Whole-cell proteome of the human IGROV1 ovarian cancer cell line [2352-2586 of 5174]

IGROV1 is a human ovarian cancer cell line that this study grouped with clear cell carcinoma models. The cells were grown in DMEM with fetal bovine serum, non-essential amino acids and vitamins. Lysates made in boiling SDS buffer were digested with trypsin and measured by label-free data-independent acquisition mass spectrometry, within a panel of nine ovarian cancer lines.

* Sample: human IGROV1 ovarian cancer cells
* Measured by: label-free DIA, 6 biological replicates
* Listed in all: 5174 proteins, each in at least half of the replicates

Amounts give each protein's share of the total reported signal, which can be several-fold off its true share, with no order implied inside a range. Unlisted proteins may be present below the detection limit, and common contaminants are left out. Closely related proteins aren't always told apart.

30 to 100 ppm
{"gene": "AAK1", "protein name": "AP2-associated protein kinase 1"}
{"gene": "AAMP", "protein name": "Angio-associated migratory cell protein"}
{"gene": "AARS2", "protein name": "Alanine--tRNA ligase, mitochondrial"}
{"gene": "ABCF3", "protein name": "ATP-binding cassette sub-family F member 3"}
{"gene": "ABHD10", "protein name": "Palmitoyl-protein thioesterase ABHD10, mitochondrial"}
{"gene": "ABLIM1", "protein name": "Actin-binding LIM protein 1"}
{"gene": "ABRAXAS2", "protein name": "BRISC complex subunit Abraxas 2"}
{"gene": "ADD1", "protein name": "Alpha-adducin"}
{"gene": "ADD3", "protein name": "Gamma-adducin"}
{"gene": "AGTRAP", "protein name": "Type-1 angiotensin II receptor-associated protein"}
{"gene": "AP1M1", "protein name": "AP-1 complex subunit mu-1"}
{"gene": "AP1S2", "protein name": "AP-1 complex subunit sigma-2"}
{"gene": "APOBEC3B", "protein name": "DNA dC->dU-editing enzyme APOBEC-3B"}
{"gene": "APOO", "protein name": "MICOS complex subunit MIC26"}
{"gene": "APPL1", "protein name": "DCC-interacting protein 13-alpha"}
{"gene": "ARFGAP1", "protein name": "ADP-ribosylation factor GTPase-activating protein 1"}
{"gene": "ARHGEF2", "protein name": "Rho guanine nucleotide exchange factor 2"}
{"gene": "ASMTL", "protein name": "Probable bifunctional dTTP/UTP pyrophosphatase/methyltransferase protein"}
{"gene": "ATP6V1C1", "protein name": "V-type proton ATPase subunit C 1"}
{"gene": "BCS1L", "protein name": "Mitochondrial chaperone BCS1"}
{"gene": "BRD4", "protein name": "Bromodomain-containing protein 4"}
{"gene": "C11orf54", "protein name": "Ester hydrolase C11orf54"}
{"gene": "C11orf68", "protein name": "UPF0696 protein C11orf68"}
{"gene": "CBLB", "protein name": "E3 ubiquitin-protein ligase CBL-B"}
{"gene": "CC2D1A", "protein name": "Coiled-coil and C2 domain-containing protein 1A"}
{"gene": "CCND1", "protein name": "G1/S-specific cyclin-D1"}
{"gene": "CD9", "protein name": "CD9 antigen"}
{"gene": "CDIPT", "protein name": "CDP-diacylglycerol--inositol 3-phosphatidyltransferase"}
{"gene": "CDK4", "protein name": "Cyclin-dependent kinase 4"}
{"gene": "CDK7", "protein name": "Cyclin-dependent kinase 7"}
{"gene": "CLCC1", "protein name": "Chloride channel CLIC-like protein 1"}
{"gene": "CLIP1", "protein name": "CAP-Gly domain-containing linker protein 1"}
{"gene": "CLP1", "protein name": "Polyribonucleotide 5'-hydroxyl-kinase Clp1"}
{"gene": "CLPB", "protein name": "Mitochondrial disaggregase"}
{"gene": "CMTR1", "protein name": "Cap-specific mRNA (nucleoside-2'-O-)-methyltransferase 1"}
{"gene": "CNOT2", "protein name": "CCR4-NOT transcription complex subunit 2"}
{"gene": "COA7", "protein name": "Cytochrome c oxidase assembly factor 7"}
{"gene": "COPS3", "protein name": "COP9 signalosome complex subunit 3"}
{"gene": "CTH", "protein name": "Cystathionine gamma-lyase"}
{"gene": "CUL3", "protein name": "Cullin-3"}
{"gene": "CYB5R1", "protein name": "NADH-cytochrome b5 reductase 1"}
{"gene": "DCPS", "protein name": "m7GpppX diphosphatase"}
{"gene": "DDX55", "protein name": "ATP-dependent RNA helicase DDX55"}
{"gene": "DEGS1", "protein name": "Sphingolipid delta(4)-desaturase DES1"}
{"gene": "DIMT1", "protein name": "Dimethyladenosine transferase"}
{"gene": "DNAJC13", "protein name": "DnaJ homolog subfamily C member 13"}
{"gene": "DNTTIP2", "protein name": "Deoxynucleotidyltransferase terminal-interacting protein 2"}
{"gene": "DYNLT1", "protein name": "Dynein light chain Tctex-type 1"}
{"gene": "EED", "protein name": "Polycomb protein EED"}
{"gene": "EMC4", "protein name": "ER membrane protein complex subunit 4"}
{"gene": "EXOC8", "protein name": "Exocyst complex component 8"}
{"gene": "FADS1", "protein name": "Acyl-CoA (8-3)-desaturase"}
{"gene": "FBLN1", "protein name": "Fibulin-1"}
{"gene": "FBXO7", "protein name": "F-box only protein 7"}
{"gene": "FMR1", "protein name": "Fragile X messenger ribonucleoprotein 1"}
{"gene": "FNBP1L", "protein name": "Formin-binding protein 1-like"}
{"gene": "FOLR1", "protein name": "Folate receptor alpha"}
{"gene": "FUCA2", "protein name": "Plasma alpha-L-fucosidase"}
{"gene": "FUNDC2", "protein name": "FUN14 domain-containing protein 2"}
{"gene": "FXR1", "protein name": "RNA-binding protein FXR1"}
{"gene": "GATB", "protein name": "Glutamyl-tRNA(Gln) amidotransferase subunit B, mitochondrial"}
{"gene": "GCLC", "protein name": "Glutamate--cysteine ligase catalytic subunit"}
{"gene": "GFUS", "protein name": "GDP-L-fucose synthase"}
{"gene": "GINS3", "protein name": "DNA replication complex GINS protein PSF3"}
{"gene": "GOLM2", "protein name": "Protein GOLM2"}
{"gene": "GPC1", "protein name": "Glypican-1"}
{"gene": "GRWD1", "protein name": "Glutamate-rich WD repeat-containing protein 1"}
{"gene": "GSK3B", "protein name": "Glycogen synthase kinase-3 beta"}
{"gene": "GSTT1", "protein name": "Glutathione S-transferase theta-1"}
{"gene": "GTF3C2", "protein name": "General transcription factor 3C polypeptide 2"}
{"gene": "H1-0", "protein name": "Histone H1.0"}
{"gene": "HAPLN3", "protein name": "Hyaluronan and proteoglycan link protein 3"}
{"gene": "HCCS", "protein name": "Holocytochrome c-type synthase"}
{"gene": "HDDC2", "protein name": "5'-deoxynucleotidase HDDC2"}
{"gene": "HDHD5", "protein name": "Haloacid dehalogenase-like hydrolase domain-containing 5"}
{"gene": "HIKESHI", "protein name": "Protein Hikeshi"}
{"gene": "HSD17B8", "protein name": "(3R)-3-hydroxyacyl-CoA dehydrogenase"}
{"gene": "HYPK", "protein name": "Huntingtin-interacting protein K"}
{"gene": "IDH3B", "protein name": "Isocitrate dehydrogenase [NAD] subunit beta, mitochondrial"}
{"gene": "IER3IP1", "protein name": "Immediate early response 3-interacting protein 1"}
{"gene": "IK", "protein name": "Protein Red"}
{"gene": "IMP4", "protein name": "U3 small nucleolar ribonucleoprotein protein IMP4"}
{"gene": "INTS13", "protein name": "Integrator complex subunit 13"}
{"gene": "IQGAP2", "protein name": "Ras GTPase-activating-like protein IQGAP2"}
{"gene": "ITGB4", "protein name": "Integrin beta-4"}
{"gene": "KDM2A", "protein name": "Lysine-specific demethylase 2A"}
{"gene": "KIFBP", "protein name": "KIF-binding protein"}
{"gene": "KRR1", "protein name": "KRR1 small subunit processome component homolog"}
{"gene": "LARP4B", "protein name": "La-related protein 4B"}
{"gene": "LARS2", "protein name": "Leucine--tRNA ligase, mitochondrial"}
{"gene": "LRWD1", "protein name": "Leucine-rich repeat and WD repeat-containing protein 1"}
{"gene": "MCFD2", "protein name": "Multiple coagulation factor deficiency protein 2"}
{"gene": "ME1", "protein name": "NADP-dependent malic enzyme"}
{"gene": "MEPCE", "protein name": "7SK snRNA methylphosphate capping enzyme"}
{"gene": "MMGT1", "protein name": "ER membrane protein complex subunit 5"}
{"gene": "MOB1B/MOB1A", "protein name": "MOB kinase activator 1B"}
{"gene": "MPDU1", "protein name": "Mannose-P-dolichol utilization defect 1 protein"}
{"gene": "MPG", "protein name": "DNA-3-methyladenine glycosylase"}
{"gene": "MPRIP", "protein name": "Myosin phosphatase Rho-interacting protein"}
{"gene": "MRM3", "protein name": "rRNA methyltransferase 3, mitochondrial"}
{"gene": "MRPL16", "protein name": "Large ribosomal subunit protein uL16m"}
{"gene": "MRPL21", "protein name": "Large ribosomal subunit protein bL21m"}
{"gene": "MRPL44", "protein name": "Large ribosomal subunit protein mL44"}
{"gene": "MRPL46", "protein name": "Large ribosomal subunit protein mL46"}
{"gene": "MRPS25", "protein name": "Small ribosomal subunit protein mS25"}
{"gene": "MSI2", "protein name": "RNA-binding protein Musashi homolog 2"}
{"gene": "MSTO1", "protein name": "Protein misato homolog 1"}
{"gene": "MTX1", "protein name": "Metaxin-1"}
{"gene": "MTX2", "protein name": "Metaxin-2"}
{"gene": "MYO18A", "protein name": "Unconventional myosin-XVIIIa"}
{"gene": "NAA15", "protein name": "N-alpha-acetyltransferase 15, NatA auxiliary subunit"}
{"gene": "NARS2", "protein name": "Asparaginyl-tRNA synthetase"}
{"gene": "NCAPD2", "protein name": "Condensin complex subunit 1"}
{"gene": "NCK2", "protein name": "Cytoplasmic protein NCK2"}
{"gene": "NDUFA11", "protein name": "NADH dehydrogenase [ubiquinone] 1 alpha subcomplex subunit 11"}
{"gene": "NDUFA5", "protein name": "NADH dehydrogenase [ubiquinone] 1 alpha subcomplex subunit 5"}
{"gene": "NDUFB8", "protein name": "NADH dehydrogenase [ubiquinone] 1 beta subcomplex subunit 8, mitochondrial"}
{"gene": "NDUFS8", "protein name": "NADH dehydrogenase [ubiquinone] iron-sulfur protein 8, mitochondrial"}
{"gene": "NELFB", "protein name": "Negative elongation factor B"}
{"gene": "NFYC", "protein name": "Nuclear transcription factor Y subunit gamma"}
{"gene": "NMRAL1", "protein name": "NmrA-like family domain-containing protein 1"}
{"gene": "NRM", "protein name": "Nurim"}
{"gene": "NTPCR", "protein name": "Cancer-related nucleoside-triphosphatase"}
{"gene": "NUBP1", "protein name": "Cytosolic Fe-S cluster assembly factor NUBP1"}
{"gene": "NUDT9", "protein name": "ADP-ribose pyrophosphatase, mitochondrial"}
{"gene": "NUP35", "protein name": "Nucleoporin NUP35"}
{"gene": "NUP43", "protein name": "Nucleoporin Nup43"}
{"gene": "OGFOD1", "protein name": "Prolyl 3-hydroxylase OGFOD1"}
{"gene": "OGFR", "protein name": "Opioid growth factor receptor"}
{"gene": "OSGEPL1", "protein name": "tRNA N6-adenosine threonylcarbamoyltransferase, mitochondrial"}
{"gene": "PACSIN3", "protein name": "Protein kinase C and casein kinase substrate in neurons protein 3"}
{"gene": "PAPSS2", "protein name": "Bifunctional 3'-phosphoadenosine 5'-phosphosulfate synthase 2"}
{"gene": "PARD6B", "protein name": "Partitioning defective 6 homolog beta"}
{"gene": "PARVA", "protein name": "Alpha-parvin"}
{"gene": "PCYT1A", "protein name": "Choline-phosphate cytidylyltransferase A"}
{"gene": "PDCL", "protein name": "Phosducin-like protein"}
{"gene": "PGM2L1", "protein name": "Glucose 1,6-bisphosphate synthase"}
{"gene": "PHYKPL", "protein name": "5-phosphohydroxy-L-lysine phospho-lyase"}
{"gene": "PIGU", "protein name": "GPI-anchor transamidase component PIGU"}
{"gene": "PLCG2", "protein name": "1-phosphatidylinositol 4,5-bisphosphate phosphodiesterase gamma-2"}
{"gene": "PLEKHA1", "protein name": "Pleckstrin homology domain-containing family A member 1"}
{"gene": "PM20D2", "protein name": "Xaa-Arg dipeptidase"}
{"gene": "PNKP", "protein name": "Bifunctional polynucleotide phosphatase/kinase"}
{"gene": "POGZ", "protein name": "Pogo transposable element with ZNF domain"}
{"gene": "POLR2J", "protein name": "DNA-directed RNA polymerase II subunit RPB11-a"}
{"gene": "PPFIA1", "protein name": "Liprin-alpha-1"}
{"gene": "PPP3CB/PPP3CA", "protein name": "Serine/threonine-protein phosphatase 2B catalytic subunit beta isoform"}
{"gene": "PPT1", "protein name": "Palmitoyl-protein thioesterase 1"}
{"gene": "PRKAA2/PRKAA1", "protein name": "5'-AMP-activated protein kinase catalytic subunit alpha-2"}
{"gene": "PRRC2A", "protein name": "Protein PRRC2A"}
{"gene": "PRXL2A", "protein name": "Peroxiredoxin-like 2A"}
{"gene": "PTRH2", "protein name": "Peptidyl-tRNA hydrolase 2, mitochondrial"}
{"gene": "Q6ZSR9", "protein name": "Uncharacterized protein FLJ45252"}
{"gene": "RAB1B", "protein name": "Ras-related protein Rab-1B"}
{"gene": "RAB3A", "protein name": "Ras-related protein Rab-3A"}
{"gene": "RABGGTA", "protein name": "Geranylgeranyl transferase type-2 subunit alpha"}
{"gene": "RACGAP1", "protein name": "Rac GTPase-activating protein 1"}
{"gene": "RAP1GDS1", "protein name": "Rap1 GTPase-GDP dissociation stimulator 1"}
{"gene": "RBBP5", "protein name": "Retinoblastoma-binding protein 5"}
{"gene": "RBKS", "protein name": "Ribokinase"}
{"gene": "RBPJ", "protein name": "Recombining binding protein suppressor of hairless"}
{"gene": "REXO2", "protein name": "Oligoribonuclease, mitochondrial"}
{"gene": "RIOX2", "protein name": "Ribosomal oxygenase 2"}
{"gene": "RIPOR1", "protein name": "Rho family-interacting cell polarization regulator 1"}
{"gene": "ROMO1", "protein name": "Reactive oxygen species modulator 1"}
{"gene": "RPF2", "protein name": "Ribosome production factor 2 homolog"}
{"gene": "RPRD2", "protein name": "Regulation of nuclear pre-mRNA domain-containing protein 2"}
{"gene": "RPS6KB1", "protein name": "Ribosomal protein S6 kinase beta-1"}
{"gene": "RRM2B", "protein name": "Ribonucleoside-diphosphate reductase subunit M2 B"}
{"gene": "RTL8C", "protein name": "Retrotransposon Gag-like protein 8C"}
{"gene": "SAAL1", "protein name": "Protein SAAL1"}
{"gene": "SAP30BP", "protein name": "SAP30-binding protein"}
{"gene": "SCAMP1", "protein name": "Secretory carrier-associated membrane protein 1"}
{"gene": "SCARB1", "protein name": "Scavenger receptor class B member 1"}
{"gene": "SCO1", "protein name": "Protein SCO1 homolog, mitochondrial"}
{"gene": "SEC23IP", "protein name": "SEC23-interacting protein"}
{"gene": "SENP3", "protein name": "Sentrin-specific protease 3"}
{"gene": "SGPL1", "protein name": "Sphingosine-1-phosphate lyase 1"}
{"gene": "SH3GLB2", "protein name": "Endophilin-B2"}
{"gene": "SH3PXD2B", "protein name": "SH3 and PX domain-containing protein 2B"}
{"gene": "SLBP", "protein name": "Histone RNA hairpin-binding protein"}
{"gene": "SLC12A2", "protein name": "Solute carrier family 12 member 2"}
{"gene": "SLC25A22", "protein name": "Mitochondrial glutamate carrier 1"}
{"gene": "SLC27A4", "protein name": "Long-chain fatty acid transport protein 4"}
{"gene": "SLC39A10", "protein name": "Zinc transporter ZIP10"}
{"gene": "SLTM", "protein name": "SAFB-like transcription modulator"}
{"gene": "SLX9", "protein name": "Ribosome biogenesis protein SLX9 homolog"}
{"gene": "SMYD3", "protein name": "Histone-lysine N-methyltransferase SMYD3"}
{"gene": "SPTBN2", "protein name": "Spectrin beta chain, non-erythrocytic 2"}
{"gene": "SQSTM1", "protein name": "Sequestosome-1"}
{"gene": "SRP19", "protein name": "Signal recognition particle 19 kDa protein"}
{"gene": "SRPK1", "protein name": "SRSF protein kinase 1"}
{"gene": "SRXN1", "protein name": "Sulfiredoxin-1"}
{"gene": "STK24", "protein name": "Serine/threonine-protein kinase 24"}
{"gene": "STT3B", "protein name": "Dolichyl-diphosphooligosaccharide--protein glycosyltransferase subunit STT3B"}
{"gene": "STUB1", "protein name": "E3 ubiquitin-protein ligase CHIP"}
{"gene": "STX17", "protein name": "Syntaxin-17"}
{"gene": "SUCLG2", "protein name": "Succinate--CoA ligase [GDP-forming] subunit beta, mitochondrial"}
{"gene": "TAF6L", "protein name": "TAF6-like RNA polymerase II p300/CBP-associated factor-associated factor 65 kDa subunit 6L"}
{"gene": "TAPBP", "protein name": "Tapasin"}
{"gene": "TBCC", "protein name": "Tubulin-specific chaperone C"}
{"gene": "TCF12", "protein name": "Transcription factor 12"}
{"gene": "THAP11", "protein name": "THAP domain-containing protein 11"}
{"gene": "THOC1", "protein name": "THO complex subunit 1"}
{"gene": "THOC6", "protein name": "THO complex subunit 6"}
{"gene": "TJP2", "protein name": "Tight junction protein 2"}
{"gene": "TKFC", "protein name": "Triokinase/FMN cyclase"}
{"gene": "TNIK", "protein name": "TRAF2 and NCK-interacting protein kinase"}
{"gene": "TUBGCP2", "protein name": "Gamma-tubulin complex component 2"}
{"gene": "TXLNA", "protein name": "Alpha-taxilin"}
{"gene": "UBE2G1", "protein name": "Ubiquitin-conjugating enzyme E2 G1"}
{"gene": "UBE4A", "protein name": "Ubiquitin conjugation factor E4 A"}
{"gene": "UBFD1", "protein name": "Ubiquitin domain-containing protein UBFD1"}
{"gene": "USP15", "protein name": "Ubiquitin carboxyl-terminal hydrolase 15"}
{"gene": "USP19", "protein name": "Ubiquitin carboxyl-terminal hydrolase 19"}
{"gene": "USP3", "protein name": "Ubiquitin carboxyl-terminal hydrolase 3"}
{"gene": "USP8", "protein name": "Ubiquitin carboxyl-terminal hydrolase 8"}
{"gene": "UTP20", "protein name": "Small subunit processome component 20 homolog"}
{"gene": "UTP3", "protein name": "Something about silencing protein 10"}
{"gene": "UTP6", "protein name": "U3 small nucleolar RNA-associated protein 6 homolog"}
{"gene": "VWA8", "protein name": "von Willebrand factor A domain-containing protein 8"}
{"gene": "WAPL", "protein name": "Wings apart-like protein homolog"}
{"gene": "WDR11", "protein name": "WD repeat-containing protein 11"}
{"gene": "WDR5", "protein name": "WD repeat-containing protein 5"}
{"gene": "WDR6", "protein name": "tRNA (34-2'-O)-methyltransferase regulator WDR6"}
{"gene": "WDR74", "protein name": "WD repeat-containing protein 74"}
{"gene": "WLS", "protein name": "Protein wntless homolog"}
{"gene": "XPC", "protein name": "DNA repair protein complementing XP-C cells"}
{"gene": "XPNPEP1", "protein name": "Xaa-Pro aminopeptidase 1"}
{"gene": "YIPF4", "protein name": "Protein YIPF4"}
{"gene": "ZC3H4", "protein name": "Zinc finger CCCH domain-containing protein 4"}
{"gene": "ZCCHC3", "protein name": "Zinc finger CCHC domain-containing protein 3"}
{"gene": "ZNF384", "protein name": "Zinc finger protein 384"}
{"gene": "ZNF512", "protein name": "Zinc finger protein 512"}
{"gene": "ZRANB2", "protein name": "Zinc finger Ran-binding domain-containing protein 2"}